Xenopus tropicalis kif5b, Kinesin-like protein

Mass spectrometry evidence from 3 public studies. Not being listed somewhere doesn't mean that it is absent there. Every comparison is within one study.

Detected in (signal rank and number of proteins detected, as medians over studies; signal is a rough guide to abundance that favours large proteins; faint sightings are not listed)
- toe tip with claw; #760 of 2100 (1 study)
- toe tip; #830 of 2300 (1 study)
- back skin; #1300 of 2100 (1 study)
- embryo; #1300 of 1900 (1 study)

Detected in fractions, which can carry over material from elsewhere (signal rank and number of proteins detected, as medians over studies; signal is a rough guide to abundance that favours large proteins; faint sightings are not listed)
- skin, stratum corneum; #170 of 1200 (1 study)

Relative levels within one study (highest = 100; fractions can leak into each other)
- toe tip with claw 100, toe tip 81, back skin 22

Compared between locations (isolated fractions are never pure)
- Xenopus tropicalis; clawless outer toe tips vs back skin: 2.8x higher (n=3)
- Xenopus tropicalis; clawed inner toe tips vs back skin: 3.9x higher (n=3)